Mptx2, Pentraxin family member in Mus musculus

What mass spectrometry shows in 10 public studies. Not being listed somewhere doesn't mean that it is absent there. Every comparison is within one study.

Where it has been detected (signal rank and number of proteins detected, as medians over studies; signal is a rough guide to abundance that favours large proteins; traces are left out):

feces (microbial community with Mus musculus)  no. 59 of 500 (4 studies, 22 to 250)
feces (Mus musculus with microbial community)  no. 35 of 170 (1 study)
feces  no. 43 of 140 (1 study)
small intestine epithelium  no. 300 of 4900 (1 study)
ileum  no. 430 of 3600 (2 studies, 310 to 540)
ileum (Mus musculus with Schistosoma mansoni)  no. 350 of 1100 (1 study)
distal colon  no. 1100 of 6000 (1 study)
intestine  no. 1600 of 6200 (2 studies, 1000 to 2100)
proximal colon  no. 3400 of 5900 (1 study)

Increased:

2'-fucosyllactose supplementation vs none, both on a high-fat diet — faeces of mice — 5× (n=9)

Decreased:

high-fat diet vs control diet — faeces of mice — 6.5× (n=9)